# Gentisic acid 5-glucoside

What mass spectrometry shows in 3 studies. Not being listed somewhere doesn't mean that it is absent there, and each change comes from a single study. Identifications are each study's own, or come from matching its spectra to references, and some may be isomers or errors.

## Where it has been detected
- urine (Homo sapiens) — 2 studies
- edible part (Cicer arietinum) — 1 study
- edible part (Daucus carota) — 1 study
- edible part (Lactuca sativa) — 1 study

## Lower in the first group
- 4-day vegetarian diet vs habitual omnivorous diet — urine of healthy omnivorous adult women — 2.3x (n=35)